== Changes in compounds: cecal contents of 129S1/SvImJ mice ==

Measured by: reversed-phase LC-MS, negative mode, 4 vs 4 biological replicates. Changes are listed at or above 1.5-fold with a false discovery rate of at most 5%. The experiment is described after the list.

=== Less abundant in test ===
Name,Factor,Same direction in
Taurodeoxycholic acid,1800×,3/3
Deoxycholic acid,1500×,4/4
Taurolithocholic acid,100×,2/2
Chenodeoxycholic acid,63×,4/4
alpha-Muricholic acid,22×,4/4
beta-Muricholic acid,21×,4/4
5-HETE,4.7×,3/3
Docosapentaenoic acid,3.6×,4/4
12(S)-HETE,3.3×,4/4

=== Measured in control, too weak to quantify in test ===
Compound,Replicates detected
Lithocholic acid,4/4
Glycodeoxycholic acid,4/4

The comparison: metronidazole vs placebo, both on high-fat diet. 129S1/SvImJ mice received metronidazole (1 g/L) or placebo in their drinking water from 6 weeks of age. Both groups were switched to a 60% fat diet from 7 to 11 weeks. Metronidazole kills anaerobic bacteria, which dominate the cecal community. Cecal contents were profiled with a targeted negative-mode LC-MS panel of fatty acids, bile acids and eicosanoids.

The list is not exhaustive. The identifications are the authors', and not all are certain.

Secondary bile acids collapse under metronidazole: deoxycholic and taurodeoxycholic acid drop more than a thousand-fold, and lithocholic acid is not detected. These bile acids are made only by anaerobic gut bacteria through 7α-dehydroxylation. Unconjugated alpha- and beta-muricholic acid also fall, in line with lost bacterial deconjugation.